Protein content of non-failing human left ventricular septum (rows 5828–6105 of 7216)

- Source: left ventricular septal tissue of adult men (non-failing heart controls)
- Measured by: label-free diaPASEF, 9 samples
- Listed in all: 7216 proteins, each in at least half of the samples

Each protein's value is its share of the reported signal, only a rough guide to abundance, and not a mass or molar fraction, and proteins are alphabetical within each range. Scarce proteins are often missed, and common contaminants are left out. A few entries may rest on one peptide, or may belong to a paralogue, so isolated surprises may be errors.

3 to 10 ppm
- ATP-binding cassette sub-family C member 4 (ABCC4)
- Cytosolic carboxypeptidase 1 (AGTPBP1)
- Protein ELYS (AHCTF1)
- Anaphase-promoting complex subunit 16 (ANAPC16)
- Serine/threonine-protein phosphatase 6 regulatory ankyrin repeat subunit A (ANKRD28)
- Serine/threonine-protein phosphatase 6 regulatory ankyrin repeat subunit B (ANKRD44)
- Anoctamin-10 (ANO10)
- Anoctamin-5 (ANO5)
- Aminopeptidase N (ANPEP)
- Amyloid beta precursor protein binding family B member 2 (APBB2)
- Apolipoprotein M (APOM)
- Cotranscriptional regulator ARB2A (ARB2A)
- Brefeldin A-inhibited guanine nucleotide-exchange protein 3 (ARFGEF3)
- Rho GTPase-activating protein 12 (ARHGAP12)
- Arf-GAP with SH3 domain, ANK repeat and PH domain-containing protein 3 (ASAP3)
- Set1/Ash2 histone methyltransferase complex subunit ASH2 (ASH2L)
- Galactosylgalactosylxylosylprotein 3-beta-glucuronosyltransferase 3 (B3GAT3)
- Tyrosine-protein kinase BAZ1B (BAZ1B)
- BBSome complex member BBS2 (BBS2)
- Breakpoint cluster region protein (BCR)
- Biogenesis of lysosome-related organelles complex 1 subunit 2 (BLOC1S2)
- Bridge-like lipid transfer protein family member 3B (BLTP3B)
- Biorientation of chromosomes in cell division protein 1-like 1 (BOD1L1)
- Serine/threonine-protein kinase B-raf (BRAF)
- Breast cancer type 2 susceptibility protein (BRCA2)
- Membrane protein BRI3 (BRI3)
- BTB/POZ domain-containing protein 1 (BTBD1)
- Caspase recruitment domain-containing protein 16 (CARD16)
- Cell division cycle and apoptosis regulator protein 1 (CCAR1)
- Coiled-coil domain-containing protein 186 (CCDC186)
- Girdin (CCDC88A)
- CCN family member 5 (CCN5)
- Tumor necrosis factor receptor superfamily member 5 (CD40)
- CD5 antigen-like (CD5L)
- Pre-mRNA-processing factor 17 (CDC40)
- Parafibromin (CDC73)
- Centrosomal protein of 44 kDa (CEP44)
- Centrosomal protein of 68 kDa (CEP68)
- Ceramide transfer protein (CERT1)
- CGG triplet repeat-binding protein 1 (CGGBP1)
- Chondroitin sulfate synthase 2 (CHPF)
- Methylosome subunit pICln (CLNS1A)
- Calsyntenin-1 (CLSTN1)
- Beta-Ala-His dipeptidase (CNDP1)
- Conserved oligomeric Golgi complex subunit 8 (COG8)
- Collagen alpha-1(XXI) chain (COL21A1)
- Collectin-12 (COLEC12)
- COP9 signalosome complex subunit 7b (COPS7B)
- Complexin-1 (CPLX1)
- Dihydropyrimidinase-related protein 1 (CRMP1)
- Macrophage colony-stimulating factor 1 receptor (CSF1R)
- Cleavage stimulation factor subunit 1 (CSTF1)
- Cytochrome P450 20A1 (CYP20A1)
- Lariat debranching enzyme (DBR1)
- Discoidin, CUB and LCCL domain-containing protein 2 (DCBLD2)
- Probable ATP-dependent RNA helicase DDX20 (DDX20)
- ATP-dependent RNA helicase DDX24 (DDX24)
- Probable ATP-dependent RNA helicase DDX28 (DDX28)
- Probable ATP-dependent RNA helicase DDX41 (DDX41)
- Probable ATP-dependent RNA helicase DDX47 (DDX47)
- DENN domain-containing protein 2B (DENND2B)
- DENN domain-containing protein 5A (DENND5A)
- Diacylglycerol kinase gamma (DGKG)
- Pre-mRNA-splicing factor ATP-dependent RNA helicase DHX16 (DHX16)
- Death-inducer obliterator 1 (DIDO1)
- Exosome complex exonuclease RRP44 (DIS3)
- DNA (cytosine-5)-methyltransferase 1 (DNMT1)
- Deoxynucleotidyltransferase terminal-interacting protein 1 (DNTTIP1)
- Dedicator of cytokinesis protein 4 (DOCK4)
- D-aminoacyl-tRNA deacylase 2 (DTD2)
- Dual specificity protein phosphatase 12 (DUSP12)
- Dual specificity protein phosphatase 19 (DUSP19)
- Very long chain fatty acid elongase 5 (ELOVL5)
- Elongator complex protein 6 (ELP6)
- EMILIN-3 (EMILIN3)
- Ectonucleoside triphosphate diphosphohydrolase 2 (ENTPD2)
- Protein 4.2 (EPB42)
- Ephrin type-B receptor 4 (EPHB4)
- Exosome complex component RRP42 (EXOSC7)
- Coagulation factor VII (F7)
- Protein FAM151A (FAM151A)
- Fructose-1,6-bisphosphatase 1 (FBP1)
- F-BAR domain only protein 2 (FCHO2)
- Protein fem-1 homolog A (FEM1A)
- Fibroleukin (FGL2)
- Vascular endothelial growth factor receptor 1 (FLT1)
- FLYWCH family member 2 (FLYWCH2)
- Dimethylaniline monooxygenase [N-oxide-forming] 4 (FMO4)
- Forkhead box protein N2 (FOXN2)
- FUN14 domain-containing protein 1 (FUNDC1)
- Frizzled-7 (FZD7)
- Gigaxonin (GAN)
- Transcription factor GATA-4 (GATA4)
- Guanine deaminase (GDA)
- Ganglioside-induced differentiation-associated protein 2 (GDAP2)
- Glutamate dehydrogenase 2, mitochondrial (GLUD2)
- Guanine nucleotide-binding protein-like 3-like protein (GNL3L)
- GPN-loop GTPase 1 (GPN1)
- Probable glutathione peroxidase 8 (GPX8)
- Glutamate receptor-interacting protein 2 (GRIP2)
- Potassium/sodium hyperpolarization-activated cyclic nucleotide-gated channel 4 (HCN4)
- HEAT repeat-containing protein 3 (HEATR3)
- Helicase-like transcription factor (HLTF)
- Hematopoietic prostaglandin D synthase (HPGDS)
- Hydroxyacyl-thioester dehydratase type 2, mitochondrial (HTD2)
- Serine protease HTRA3 (HTRA3)
- Gamma-interferon-inducible lysosomal thiol reductase (IFI30)
- Interferon-induced 35 kDa protein (IFI35)
- Insulin-like growth factor-binding protein 5 (IGFBP5)
- Immunoglobulin heavy variable 1-3 (IGHV1-3)
- Probable non-functional immunoglobulin heavy variable 3-16 (IGHV3-16)
- Immunoglobulin heavy variable 3-30 (IGHV3-30/IGHV3-30-5)
- Immunoglobulin kappa variable 2-40 (IGKV2-40/IGKV2D-40)
- Immunoglobulin kappa variable 6D-21 (IGKV6D-21)
- Interleukin-1 receptor accessory protein (IL1RAP)
- Integrator complex subunit 11 (INTS11)
- Integrator complex subunit 13 (INTS13)
- Insulin receptor substrate 1 (IRS1)
- Integrin beta-3 (ITGB3)
- Histone acetyltransferase KAT8 (KAT8)
- Kelch repeat and BTB domain-containing protein 13 (KBTBD13)
- Lysine-specific histone demethylase 1A (KDM1A)
- Kinesin-like protein KIF15 (KIF15)
- Kelch-like protein 3 (KLHL3)
- Keratin, type II cytoskeletal 7 (KRT7)
- Dolichyl-diphosphooligosaccharide--protein glycosyltransferase subunit KCP2 (KRTCAP2)
- Galectin-7 (LGALS7)
- LHFPL tetraspan subfamily member 6 protein (LHFPL6)
- Protein LLP homolog (LLPH)
- G-protein coupled receptor-associated protein LMBRD2 (LMBRD2)
- Ligand of Numb protein X 2 (LNX2)
- Apolipoprotein(a) (LPA)
- Lysophosphatidylcholine acyltransferase 2 (LPCAT2)
- Cell growth-regulating nucleolar protein (LYAR)
- LysM and putative peptidoglycan-binding domain-containing protein 2 (LYSMD2)
- MAP kinase-activating death domain protein (MADD)
- Microtubule-associated protein 6 (MAP6)
- DNA replication licensing factor MCM6 (MCM6)
- Mapk-regulated corepressor-interacting protein 1 (MCRIP1)
- 7SK snRNA methylphosphate capping enzyme (MEPCE)
- Microfibrillar-associated protein 1 (MFAP1)
- Major facilitator superfamily domain-containing protein 3 (MFSD3)
- [F-actin]-monooxygenase MICAL1 (MICAL1)
- Calcium uptake protein 2, mitochondrial (MICU2)
- Mitochondrial dynamics protein MID49 (MIEF2)
- Protein AF1q (MLLT11)
- Adenylyltransferase and sulfurtransferase MOCS3 (MOCS3)
- Protein MON2 homolog (MON2)
- DBH-like monooxygenase protein 1 (MOXD1)
- DNA-3-methyladenine glycosylase (MPG)
- Myelin protein zero-like protein 1 (MPZL1)
- DNA mismatch repair protein Msh2 (MSH2)
- Methylsterol monooxygenase 1 (MSMO1)
- Phosphatidylinositol-3-phosphate phosphatase MTMR1 (MTMR1)
- Beta-soluble NSF attachment protein (NAPB)
- Arylamine N-acetyltransferase 1 (NAT1)
- Nibrin (NBN)
- NADH dehydrogenase [ubiquinone] 1 alpha subcomplex subunit 4-like 2 (NDUFA4L2)
- Serine/threonine-protein kinase Nek6 (NEK6)
- NHS-like protein 1 (NHSL1)
- Homeobox protein Nkx-2.5 (NKX2-5)
- Nucleoside diphosphate kinase homolog 7 (NME7)
- Nitric oxide-associated protein 1 (NOA1)
- Nucleolar complex protein 2 homolog (NOC2L)
- 8-oxo-dGDP phosphatase NUDT18 (NUDT18)
- Nuclear pore complex protein Nup50 (NUP50)
- NTF2-related export protein 1 (NXT1)
- Osteomodulin (OMD)
- Olfactory receptor 6C74 (OR6C74)
- Oxysterol-binding protein-related protein 6 (OSBPL6)
- tRNA N6-adenosine threonylcarbamoyltransferase, mitochondrial (OSGEPL1)
- Bifunctional 3'-phosphoadenosine 5'-phosphosulfate synthase 1 (PAPSS1)
- Protein mono-ADP-ribosyltransferase PARP9 (PARP9)
- Poly(rC)-binding protein 4 (PCBP4)
- High affinity 3',5'-cyclic-AMP phosphodiesterase 7A (PDE7A)
- Peroxisomal ATPase PEX1 (PEX1)
- Peroxisomal membrane protein PEX13 (PEX13)
- Peroxisomal ATPase PEX6 (PEX6)
- CDP-diacylglycerol--glycerol-3-phosphate 3-phosphatidyltransferase, mitochondrial (PGS1)
- Phosphatase and actin regulator 2 (PHACTR2)
- Lysine-specific demethylase PHF2 (PHF2)
- Phosphatidylinositol 4-kinase beta (PI4KB)
- GPI ethanolamine phosphate transferase 2, catalytic subunit (PIGG)
- 1-phosphatidylinositol 3-phosphate 5-kinase (PIKFYVE)
- 1-phosphatidylinositol 4,5-bisphosphate phosphodiesterase beta-1 (PLCB1)
- 1-phosphatidylinositol 4,5-bisphosphate phosphodiesterase beta-4 (PLCB4)
- Phospholipase D1 (PLD1)
- Plexin-A2 (PLXNA2)
- Plexin-A3 (PLXNA3)
- DNA polymerase beta (POLB)
- DNA-directed RNA polymerase III subunit RPC6 (POLR3F)
- Protein phosphatase 1E (PPM1E)
- Apoptosis-stimulating of p53 protein 1 (PPP1R13B)
- Protein phosphatase 1 regulatory subunit 3F (PPP1R3F)
- Serine/threonine-protein phosphatase 2A 56 kDa regulatory subunit beta isoform (PPP2R5B)
- Protease-associated domain-containing protein 1 (PRADC1)
- Pre-mRNA-processing factor 40 homolog B (PRPF40B)
- Protein PRRC2B (PRRC2B)
- Presenilin-1 (PSEN1)
- Protein-tyrosine kinase 2-beta (PTK2B)
- Receptor-type tyrosine-protein phosphatase alpha (PTPRA)
- Pumilio homolog 2 (PUM2)
- Ras-related protein Rab-31 (RAB31)
- Rab9 effector protein with kelch motifs (RABEPK)
- Ras-like protein family member 12 (RASL12)
- RNA-binding protein 33 (RBM33)
- RNA-binding protein 4 (RBM4)
- RNA-binding motif protein, X-linked-like-3 (RBMXL3)
- Inactive rhomboid protein 1 (RHBDF1)
- Rho-related GTP-binding protein RhoF (RHOF)
- E3 ubiquitin-protein transferase RMND5A (RMND5A)
- RING-box protein 2 (RNF7)
- Pseudouridylate synthase RPUSD4, mitochondrial (RPUSD4)
- RRP12-like protein (RRP12)
- Ribosome biogenesis regulatory protein homolog (RRS1)
- SAM and SH3 domain-containing protein 1 (SASH1)
- Short coiled-coil protein (SCOC)
- Signal peptidase complex catalytic subunit SEC11C (SEC11C)
- Selenoprotein K (SELENOK)
- Sentrin-specific protease 3 (SENP3)
- N-sulphoglucosamine sulphohydrolase (SGSH)
- SH2 domain-containing adapter protein B (SHB)
- Paired amphipathic helix protein Sin3a (SIN3A)
- Signal-induced proliferation-associated 1-like protein 2 (SIPA1L2)
- Tyrosine-protein phosphatase non-receptor type substrate 1 (SIRPA)
- Solute carrier family 12 member 6 (SLC12A6)
- Neutral amino acid transporter B(0) (SLC1A5)
- Solute carrier family 25 member 35 (SLC25A35)
- Sodium/hydrogen exchanger 9 (SLC9A9)
- Small integral membrane protein 26 (SMIM26)
- Small integral membrane protein 8 (SMIM8)
- Smad nuclear-interacting protein 1 (SNIP1)
- Sorting nexin-33 (SNX33)
- Spatacsin (SPG11)
- Spondin-2 (SPON2)
- Secreted phosphoprotein 24 (SPP2)
- Sushi repeat-containing protein SRPX2 (SRPX2)
- Serine/threonine-protein kinase STK11 (STK11)
- TGF-beta-activated kinase 1 and MAP3K7-binding protein 2 (TAB2)
- Transcription initiation factor TFIID subunit 8 (TAF8)
- Serine/threonine-protein kinase TAO2 (TAOK2)
- TBC domain-containing protein kinase-like protein (TBCK)
- Transcription elongation factor A protein-like 4 (TCEAL4)
- Tudor domain-containing protein 3 (TDRD3)
- Transcriptional enhancer factor TEF-1 (TEAD1)
- Tectonin beta-propeller repeat-containing protein 1 (TECPR1)
- Thrombospondin-2 (THBS2)
- TM2 domain-containing protein 3 (TM2D3)
- Transmembrane and coiled-coil domains protein 1 (TMCC1)
- Transmembrane and coiled-coil domain-containing protein 4 (TMCO4)
- Transmembrane protein 119 (TMEM119)
- Transmembrane protein 161A (TMEM161A)
- Transmembrane protein 231 (TMEM231)
- Transmembrane protein 50B (TMEM50B)
- TNFAIP3-interacting protein 1 (TNIP1)
- Torsin-3A (TOR3A)
- tRNA (guanine(26)-N(2))-dimethyltransferase (TRMT1)
- Testis-specific Y-encoded-like protein 5 (TSPYL5)
- Tetratricopeptide repeat protein 4 (TTC4)
- Tumor suppressor candidate 2 (TUSC2)
- Twisted gastrulation protein homolog 1 (TWSG1)
- Upstream-binding protein 1 (UBP1)
- Uridine-cytidine kinase 1 (UCK1)
- Regulator of nonsense transcripts 3B (UPF3B)
- Up-regulator of cell proliferation (URGCP)
- Ubiquitin carboxyl-terminal hydrolase 11 (USP11)
- Ubiquitin carboxyl-terminal hydrolase 25 (USP25)
- U3 small nucleolar RNA-associated protein 18 homolog (UTP18)
- Vesicle-associated membrane protein 7 (VAMP7)
- Vascular endothelial zinc finger 1 (VEZF1)
- Serine/threonine-protein kinase VRK2 (VRK2)
- WASH complex subunit 2A (WASHC2A)
- WD repeat-containing protein 20 (WDR20)
- WD repeat-containing protein 43 (WDR43)
- WD repeat-containing protein 91 (WDR91)
- Protein WWC3 (WWC3)
- DNA repair protein XRCC1 (XRCC1)
- Zinc finger FYVE domain-containing protein 1 (ZFYVE1)